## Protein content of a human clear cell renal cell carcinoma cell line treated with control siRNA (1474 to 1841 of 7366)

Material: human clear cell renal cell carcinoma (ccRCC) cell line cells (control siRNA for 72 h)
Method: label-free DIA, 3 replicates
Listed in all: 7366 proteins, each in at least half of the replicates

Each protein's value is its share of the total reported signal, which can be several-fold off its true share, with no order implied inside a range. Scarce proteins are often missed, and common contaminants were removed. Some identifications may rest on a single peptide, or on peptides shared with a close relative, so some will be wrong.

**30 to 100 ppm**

| Gene name | Name |
| --- | --- |
| AAAS | Aladin |
| AAK1 | AP2-associated protein kinase 1 |
| AAMP | Angio-associated migratory cell protein |
| ABHD11 | sn-1-specific diacylglycerol lipase ABHD11 |
| ABHD14B | Putative protein-lysine deacylase ABHD14B |
| ACIN1 | Apoptotic chromatin condensation inducer in the nucleus |
| ACO1 | Cytoplasmic aconitate hydratase |
| ACOT1 | Acyl-coenzyme A thioesterase 1 |
| ACTR1A | Alpha-centractin |
| ADAM9 | Disintegrin and metalloproteinase domain-containing protein 9 |
| ADAR | Double-stranded RNA-specific adenosine deaminase |
| ADSS2 | Adenylosuccinate synthetase isozyme 2 |
| AIP | AH receptor-interacting protein |
| AK1/AK5 | Adenylate kinase isoenzyme 1 |
| AKR1A1 | Aldo-keto reductase family 1 member A1 |
| AMDHD2 | N-acetylglucosamine-6-phosphate deacetylase |
| AMPD2 | AMP deaminase 2 |
| AP2A1 | AP-2 complex subunit alpha-1 |
| AP3B1 | AP-3 complex subunit beta-1 |
| AP3S1 | AP-3 complex subunit sigma-1 |
| APOL2 | Apolipoprotein L2 |
| ARHGDIB | Rho GDP-dissociation inhibitor 2 |
| ARHGEF1 | Rho guanine nucleotide exchange factor 1 |
| ARL2BP | ADP-ribosylation factor-like protein 2-binding protein |
| ARMC8 | Armadillo repeat-containing protein 8 |
| ATP13A1 | Endoplasmic reticulum transmembrane helix translocase |
| ATP1B1 | Sodium/potassium-transporting ATPase subunit beta-1 |
| ATP2B4 | Plasma membrane calcium-transporting ATPase 4 |
| ATP5MJ | ATP synthase F(0) complex subunit j, mitochondrial |
| ATP5MK | ATP synthase F(0) complex subunit k, mitochondrial |
| ATP5PB | ATP synthase peripheral stalk subunit b, mitochondrial |
| ATP6V1E1 | V-type proton ATPase subunit E 1 |
| ATP6V1F | V-type proton ATPase subunit F |
| ATXN2 | Ataxin-2 |
| AUP1 | Lipid droplet-regulating VLDL assembly factor AUP1 |
| BCAR1 | Breast cancer anti-estrogen resistance protein 1 |
| BCAS2 | Pre-mRNA-splicing factor SPF27 |
| BCAT2 | Branched-chain-amino-acid aminotransferase, mitochondrial |
| BCCIP | BRCA2 and CDKN1A-interacting protein |
| BIN1 | Myc box-dependent-interacting protein 1 |
| BNIP1 | Vesicle transport protein SEC20 |
| BYSL | Bystin |
| C19orf53 | Leydig cell tumor 10 kDa protein homolog |
| CAMK2B/CAMK2G/CAMK2D | Calcium/calmodulin-dependent protein kinase type II subunit beta |
| CASP6 | Caspase-6 |
| CASP8 | Caspase-8 |
| CCDC47 | PAT complex subunit CCDC47 |
| CCDC9B | Coiled-coil domain-containing protein 9B |
| CD2AP | CD2-associated protein |
| CD2BP2 | CD2 antigen cytoplasmic tail-binding protein 2 |
| CD74 | HLA class II histocompatibility antigen gamma chain |
| CEBPB | CCAAT/enhancer-binding protein beta |
| CHD4 | Chromodomain-helicase-DNA-binding protein 4 |
| CIAO2B | Cytosolic iron-sulfur assembly component 2B |
| CIAPIN1 | Anamorsin |
| CIRBP | Cold-inducible RNA-binding protein |
| CISD2 | CDGSH iron-sulfur domain-containing protein 2 |
| CKAP5 | Cytoskeleton-associated protein 5 |
| CLPTM1 | Putative lipid scramblase CLPTM1 |
| CLUH | Clustered mitochondria protein homolog |
| CMC2 | COX assembly mitochondrial protein 2 homolog |
| CNIH4 | Protein cornichon homolog 4 |
| CNN2 | Calponin-2 |
| COMT | Catechol O-methyltransferase |
| COPS3 | COP9 signalosome complex subunit 3 |
| COPS6 | COP9 signalosome complex subunit 6 |
| CORO1A/CORO1C | Coronin-1A |
| COX20 | Cytochrome c oxidase assembly protein COX20, mitochondrial |
| COX7A2L | Cytochrome c oxidase subunit 7A2-like, mitochondrial |
| COX7C | Cytochrome c oxidase subunit 7C, mitochondrial |
| CPD | Carboxypeptidase D |
| CPOX | Oxygen-dependent coproporphyrinogen-III oxidase, mitochondrial |
| CSNK2A1 | Casein kinase II subunit alpha |
| CTNNA1 | Catenin alpha-1 |
| CTNNA2/CTNNA1 | Catenin alpha-2 |
| CUL4B | Cullin-4B |
| CWC15 | Spliceosome-associated protein CWC15 homolog |
| CYB5R1 | NADH-cytochrome b5 reductase 1 |
| CZIB | CXXC motif containing zinc binding protein |
| DAP3 | Small ribosomal subunit protein mS29 |
| DBNL | Drebrin-like protein |
| DCTN3 | Dynactin subunit 3 |
| DDAH2 | Putative hydrolase DDAH2 |
| DDX23 | Probable ATP-dependent RNA helicase DDX23 |
| DDX42 | ATP-dependent RNA helicase DDX42 |
| DECR1 | 2,4-dienoyl-CoA reductase [(3E)-enoyl-CoA-producing], mitochondrial |
| DHCR7 | 7-dehydrocholesterol reductase |
| DHX30 | ATP-dependent RNA helicase DHX30 |
| DPM3 | Dolichol-phosphate mannosyltransferase subunit 3 |
| DPY30 | Protein dpy-30 homolog |
| DPYSL3/DPYSL2 | Dihydropyrimidinase-related protein 3 |
| DTD1 | D-aminoacyl-tRNA deacylase 1 |
| ECH1 | Delta(3,5)-Delta(2,4)-dienoyl-CoA isomerase, mitochondrial |
| EDC4 | Enhancer of mRNA-decapping protein 4 |
| EGFR | Epidermal growth factor receptor |
| EHD2 | EH domain-containing protein 2 |
| EIF3M | Eukaryotic translation initiation factor 3 subunit M |
| EIF4G3/EIF4G1 | Eukaryotic translation initiation factor 4 gamma 3 |
| EMC6 | ER membrane protein complex subunit 6 |
| ENSA/ARPP19 | Alpha-endosulfine |
| EXOSC6 | Exosome complex component MTR3 |
| FDFT1 | Squalene synthase |
| FERMT2 | Fermitin family homolog 2 |
| FIP1L1 | Pre-mRNA 3'-end-processing factor FIP1 |
| FKBP8 | Peptidyl-prolyl cis-trans isomerase FKBP8 |
| FLII | Protein flightless-1 homolog |
| FTL | Ferritin light chain |
| FUBP3 | Far upstream element-binding protein 3 |
| G3BP2 | Ras GTPase-activating protein-binding protein 2 |
| GALK1 | Galactokinase |
| GAMT | Guanidinoacetate N-methyltransferase |
| GLRX5 | Glutaredoxin-related protein 5, mitochondrial |
| GM2A | Ganglioside GM2 activator |
| GNA11/GNAQ | Guanine nucleotide-binding protein subunit alpha-11 |
| GNL1 | Guanine nucleotide-binding protein-like 1 |
| GPD2 | Glycerol-3-phosphate dehydrogenase, mitochondrial |
| GPS1 | COP9 signalosome complex subunit 1 |
| GPX4 | Phospholipid hydroperoxide glutathione peroxidase GPX4 |
| GRHPR | Glyoxylate reductase/hydroxypyruvate reductase |
| GSDME | Gasdermin-E |
| GSR | Glutathione reductase, mitochondrial |
| GSTK1 | Glutathione S-transferase kappa 1 |
| GSTM3/GSTM2 | Glutathione S-transferase Mu 3 |
| HACD3 | Very-long-chain (3R)-3-hydroxyacyl-CoA dehydratase 3 |
| HCFC1 | Host cell factor 1 |
| HINT2 | Adenosine 5'-monophosphoramidase HINT2 |
| HLA-DRB1/HLA-DPB1 | HLA class II histocompatibility antigen, DRB1 beta chain |
| HLA-H | Putative HLA class I histocompatibility antigen, alpha chain H |
| HMGB3 | High mobility group protein B3 |
| HS1BP3 | HCLS1-binding protein 3 |
| HUWE1 | E3 ubiquitin-protein ligase HUWE1 |
| ICAM1 | Intercellular adhesion molecule 1 |
| IGF2R | Cation-independent mannose-6-phosphate receptor |
| IMP4 | U3 small nucleolar ribonucleoprotein protein IMP4 |
| IMPA1 | Inositol monophosphatase 1 |
| IQGAP2 | Ras GTPase-activating-like protein IQGAP2 |
| ITGA2 | Integrin alpha-2 |
| KTN1 | Kinectin |
| LANCL1 | Glutathione S-transferase LANCL1 |
| LARP4 | La-related protein 4 |
| LEMD2 | LEM domain-containing protein 2 |
| LMO7 | LIM domain only protein 7 |
| LRRFIP1 | Leucine-rich repeat flightless-interacting protein 1 |
| LSM12 | Protein LSM12 |
| LSM6 | U6 snRNA-associated Sm-like protein LSm6 |
| LUC7L2 | Putative RNA-binding protein Luc7-like 2 |
| LYAR | Cell growth-regulating nucleolar protein |
| MAGT1 | Dolichyl-diphosphooligosaccharide--protein glycosyltransferase subunit MAGT1 |
| MAP1LC3A | Microtubule-associated protein 1 light chain 3 alpha |
| MEAK7 | MTOR-associated protein MEAK7 |
| MELTF | Melanotransferrin |
| MESD | LRP chaperone MESD |
| METAP1 | Methionine aminopeptidase 1 |
| MIX23 | Protein MIX23 |
| MLEC | Malectin |
| MLPH | Melanophilin |
| MMP3 | Stromelysin-1 |
| MPST | 3-mercaptopyruvate sulfurtransferase |
| MRI1 | Methylthioribose-1-phosphate isomerase |
| MRM3 | rRNA methyltransferase 3, mitochondrial |
| MRPL11 | Large ribosomal subunit protein uL11m |
| MRPL13 | Large ribosomal subunit protein uL13m |
| MRPL17 | Large ribosomal subunit protein bL17m |
| MRPL24 | Large ribosomal subunit protein uL24m |
| MRPL43 | Large ribosomal subunit protein mL43 |
| MRPL49 | Large ribosomal subunit protein mL49 |
| MRPL50 | Large ribosomal subunit protein mL50 |
| MRPS15 | Small ribosomal subunit protein uS15m |
| MRPS2 | Small ribosomal subunit protein uS2m |
| MRPS22 | Small ribosomal subunit protein mS22 |
| MRPS25 | Small ribosomal subunit protein mS25 |
| MRPS31 | Small ribosomal subunit protein mS31 |
| MRPS6 | Small ribosomal subunit protein bS6m |
| MRPS7 | Small ribosomal subunit protein uS7m |
| MSH2 | DNA mismatch repair protein Msh2 |
| MT-ATP8 | ATP synthase F(0) complex subunit 8 |
| MTA2 | Metastasis-associated protein MTA2 |
| MTCH1 | Mitochondrial carrier homolog 1 |
| MTREX | Exosome RNA helicase MTR4 |
| NAA10 | N-alpha-acetyltransferase 10 |
| NAE1 | NEDD8-activating enzyme E1 regulatory subunit |
| NAT10 | RNA cytidine acetyltransferase |
| NDUFA13 | NADH dehydrogenase [ubiquinone] 1 alpha subcomplex subunit 13 |
| NDUFA4 | Cytochrome c oxidase subunit NDUFA4 |
| NDUFB1 | NADH dehydrogenase [ubiquinone] 1 beta subcomplex subunit 1 |
| NDUFB4 | NADH dehydrogenase [ubiquinone] 1 beta subcomplex subunit 4 |
| NDUFB8 | NADH dehydrogenase [ubiquinone] 1 beta subcomplex subunit 8, mitochondrial |
| NDUFC2 | NADH dehydrogenase [ubiquinone] 1 subunit C2 |
| NDUFS3 | NADH dehydrogenase [ubiquinone] iron-sulfur protein 3, mitochondrial |
| NDUFV1 | NADH dehydrogenase [ubiquinone] flavoprotein 1, mitochondrial |
| NEDD4L | E3 ubiquitin-protein ligase NEDD4-like |
| NEK7/NEK6 | Serine/threonine-protein kinase Nek7 |
| NEU1 | Sialidase-1 |
| NHP2 | H/ACA ribonucleoprotein complex subunit 2 |
| NIBAN1 | Protein Niban 1 |
| NIFK | MKI67 FHA domain-interacting nucleolar phosphoprotein |
| NKRF | NF-kappa-B-repressing factor |
| NOL10 | Nucleolar protein 10 |
| NOL7 | U3 small nucleolar RNA-associated protein NOL7 |
| NOLC1 | Nucleolar and coiled-body phosphoprotein 1 |
| NOP10 | H/ACA ribonucleoprotein complex subunit 3 |
| NOP53 | Ribosome biogenesis protein NOP53 |
| NPLOC4 | Nuclear protein localization protein 4 homolog |
| NSA2 | Ribosome biogenesis protein NSA2 homolog |
| NTPCR | Cancer-related nucleoside-triphosphatase |
| NUFIP2 | FMR1-interacting protein NUFIP2 |
| NUMA1 | Nuclear mitotic apparatus protein 1 |
| NUP35 | Nucleoporin NUP35 |
| NXN | Nucleoredoxin |
| OCIAD2 | OCIA domain-containing protein 2 |
| OPTN | Optineurin |
| OVCA2 | Esterase OVCA2 |
| OXA1L | Mitochondrial inner membrane protein OXA1L |
| OXCT1 | Succinyl-CoA:3-ketoacid coenzyme A transferase 1, mitochondrial |
| PAK1/PAK2 | Serine/threonine-protein kinase PAK 1 |
| PAWR | PRKC apoptosis WT1 regulator protein |
| PCBD1 | Pterin-4-alpha-carbinolamine dehydratase |
| PDCD10 | Programmed cell death protein 10 |
| PDCD11 | Protein RRP5 homolog |
| PDCD6 | Programmed cell death protein 6 |
| PEF1 | Peflin |
| PELP1 | Proline-, glutamic acid- and leucine-rich protein 1 |
| PGM2 | Phosphopentomutase |
| PGM3 | Phosphoacetylglucosamine mutase |
| PIN1 | Peptidyl-prolyl cis-trans isomerase NIMA-interacting 1 |
| PITRM1 | Presequence protease, mitochondrial |
| PLIN2 | Perilipin-2 |
| PLPBP | Pyridoxal phosphate homeostasis protein |
| PMPCB | Mitochondrial-processing peptidase subunit beta |
| PNPLA8 | Calcium-independent phospholipase A2-gamma |
| POLE3 | DNA polymerase epsilon subunit 3 |
| POLR2B | DNA-directed RNA polymerase II subunit RPB2 |
| POLR2E | DNA-directed RNA polymerases I, II, and III subunit RPABC1 |
| POLR2F | DNA-directed RNA polymerases I, II, and III subunit RPABC2 |
| POLR3C | DNA-directed RNA polymerase III subunit RPC3 |
| PON2 | Serum paraoxonase/arylesterase 2 |
| PPA2 | Inorganic pyrophosphatase 2, mitochondrial |
| PPAN | Suppressor of SWI4 1 homolog |
| PPIH | Peptidyl-prolyl cis-trans isomerase H |
| PPP1R12A | Protein phosphatase 1 regulatory subunit 12A |
| PPP1R7 | Protein phosphatase 1 regulatory subunit 7 |
| PPT1 | Palmitoyl-protein thioesterase 1 |
| PRAF2 | PRA1 family protein 2 |
| PRKRA | Interferon-inducible double-stranded RNA-dependent protein kinase activator A |
| PRPF31 | U4/U6 small nuclear ribonucleoprotein Prp31 |
| PRPF40A | Pre-mRNA-processing factor 40 homolog A |
| PRPSAP2/PRPSAP1 | Phosphoribosyl pyrophosphate synthase-associated protein 2 |
| PSMF1 | Proteasome inhibitor PI31 subunit |
| PSMG1 | Proteasome assembly chaperone 1 |
| PTDSS2 | Phosphatidylserine synthase 2 |
| PUM3 | Pumilio homolog 3 |
| PVR | Poliovirus receptor |
| PYCR2 | Pyrroline-5-carboxylate reductase 2 |
| QKI | KH domain-containing RNA-binding protein QKI |
| RAB32 | Ras-related protein Rab-32 |
| RANBP2 | E3 SUMO-protein ligase RanBP2 |
| RANBP3 | Ran-binding protein 3 |
| RBMS2 | RNA-binding motif, single-stranded-interacting protein 2 |
| RCC2 | Protein RCC2 |
| RDH11 | Retinol dehydrogenase 11 |
| RELA | Transcription factor p65 |
| RGPD8/RANBP2/RGPD5 | RANBP2-like and GRIP domain-containing protein 8 |
| RHEB | GTP-binding protein Rheb |
| RNF13 | E3 ubiquitin-protein ligase RNF13 |
| RNF181 | E3 ubiquitin-protein ligase RNF181 |
| RNF213 | E3 ubiquitin-protein ligase RNF213 |
| RNPEP | Aminopeptidase B |
| RPA3 | Replication protein A 14 kDa subunit |
| RPE | Ribulose-phosphate 3-epimerase |
| RPF1 | Ribosome production factor 1 |
| RPIA | Ribose-5-phosphate isomerase |
| RPL37A | Large ribosomal subunit protein eL43 |
| RRP15 | RRP15-like protein |
| RRP1B | Ribosomal RNA processing protein 1 homolog B |
| RUNX1 | Runt-related transcription factor 1 |
| SACM1L | Phosphatidylinositol-3-phosphatase SAC1 |
| SAMHD1 | Deoxynucleoside triphosphate triphosphohydrolase SAMHD1 |
| SCAMP1 | Secretory carrier-associated membrane protein 1 |
| SDF4 | 45 kDa calcium-binding protein |
| SDHA | Succinate dehydrogenase [ubiquinone] flavoprotein subunit, mitochondrial |
| SEC13 | Protein SEC13 homolog |
| SERPINE1 | Plasminogen activator inhibitor 1 |
| SF3B5 | Splicing factor 3B subunit 5 |
| SH3GLB1 | Endophilin-B1 |
| SHMT1 | Serine hydroxymethyltransferase, cytosolic |
| SLAIN2 | SLAIN motif-containing protein 2 |
| SLC25A1 | Tricarboxylate transport protein, mitochondrial |
| SLC25A11 | Mitochondrial 2-oxoglutarate/malate carrier protein |
| SLC25A12/SLC25A13 | Electrogenic aspartate/glutamate antiporter SLC25A12, mitochondrial |
| SLC25A13 | Electrogenic aspartate/glutamate antiporter SLC25A13, mitochondrial |
| SLC25A22 | Mitochondrial glutamate carrier 1 |
| SLC30A1 | Proton-coupled zinc antiporter SLC30A1 |
| SLC30A7 | Zinc transporter 7 |
| SLC67A1 | Solute carrier family 67 member A1 |
| SMAD3/SMAD2 | Mothers against decapentaplegic homolog 3 |
| SMAP | Small acidic protein |
| SMC3 | Structural maintenance of chromosomes protein 3 |
| SNRPB2 | U2 small nuclear ribonucleoprotein B'' |
| SNX1 | Sorting nexin-1 |
| SON | Protein SON |
| SORD | Sorbitol dehydrogenase |
| SPR | Sepiapterin reductase |
| SPRYD4 | SPRY domain-containing protein 4 |
| SRP72 | Signal recognition particle subunit SRP72 |
| SRPRA | Signal recognition particle receptor subunit alpha |
| SRSF10 | Serine/arginine-rich splicing factor 10 |
| SSR3 | Translocon-associated protein subunit gamma |
| SSU72 | RNA polymerase II subunit A C-terminal domain phosphatase SSU72 |
| STX12 | Syntaxin-12 |
| TACC1 | Transforming acidic coiled-coil-containing protein 1 |
| TARS2 | Threonine--tRNA ligase, mitochondrial |
| TARS3/TARS1 | Threonine--tRNA ligase 2, cytoplasmic |
| TCERG1 | Transcription elongation regulator 1 |
| TES | Testin |
| TFRC | Transferrin receptor protein 1 |
| THUMPD1 | THUMP domain-containing protein 1 |
| TIAL1 | Nucleolysin TIAR |
| TIGAR | Fructose-2,6-bisphosphatase TIGAR |
| TIMM8A | Mitochondrial import inner membrane translocase subunit Tim8 A |
| TJP1 | Tight junction protein 1 |
| TM9SF4 | Transmembrane 9 superfamily member 4 |
| TMED1 | Transmembrane emp24 domain-containing protein 1 |
| TMEM11 | Transmembrane protein 11, mitochondrial |
| TMEM205 | Transmembrane protein 205 |
| TMEM214 | Transmembrane protein 214 |
| TMEM40 | Transmembrane protein 40 |
| TMEM70 | Transmembrane protein 70, mitochondrial |
| TNKS1BP1 | 182 kDa tankyrase-1-binding protein |
| TNPO2/TNPO1 | Transportin-2 |
| TOMM22 | Mitochondrial import receptor subunit TOM22 homolog |
| TOMM34 | Mitochondrial import receptor subunit TOM34 |
| TP53I3 | Quinone oxidoreductase PIG3 |
| TPP2 | Tripeptidyl-peptidase 2 |
| TRAPPC3 | Trafficking protein particle complex subunit 3 |
| TRMT10C | tRNA methyltransferase 10 homolog C |
| TSFM | Elongation factor Ts, mitochondrial |
| TTC1 | Tetratricopeptide repeat protein 1 |
| TUBB2B | Tubulin beta-2B chain |
| TUBG1 | Tubulin gamma-1 chain |
| TXLNA | Alpha-taxilin |
| TXNDC9 | Thioredoxin domain-containing protein 9 |
| TYMP | Thymidine phosphorylase |
| U2SURP | U2 snRNP-associated SURP motif-containing protein |
| UBA6 | Ubiquitin-like modifier-activating enzyme 6 |
| UBE2V2 | Ubiquitin-conjugating enzyme E2 variant 2 |
| UBL4A | Ubiquitin-like protein 4A |
| UBL5 | Ubiquitin-like protein 5 |
| UBQLN2 | Ubiquilin-2 |
| UBTF | Nucleolar transcription factor 1 |
| UBXN1 | UBX domain-containing protein 1 |
| UCK2/UCK1 | Uridine-cytidine kinase 2 |
| UROD | Uroporphyrinogen decarboxylase |
| USP10 | Ubiquitin carboxyl-terminal hydrolase 10 |
| USP14 | Ubiquitin carboxyl-terminal hydrolase 14 |
| USP39 | Ubiquitin carboxyl-terminal hydrolase 39 |
| USP9X | Ubiquitin carboxyl-terminal hydrolase 9X |
| UTP18 | U3 small nucleolar RNA-associated protein 18 homolog |
| VAPB | Vesicle-associated membrane protein-associated protein B/C |
| VMA22 | Vacuolar ATPase assembly protein VMA22 |
| WBP11 | WW domain-binding protein 11 |
| WBP2 | WW domain-binding protein 2 |
| WDR12 | Ribosome biogenesis protein WDR12 |
| XPOT | Exportin-T |
| YARS2 | Tyrosine--tRNA ligase, mitochondrial |
| ZNF217 | Zinc finger protein 217 |
| ZNRD2 | Protein ZNRD2 |
| ZPR1 | Zinc finger protein ZPR1 |
| ZRANB2 | Zinc finger Ran-binding domain-containing protein 2 |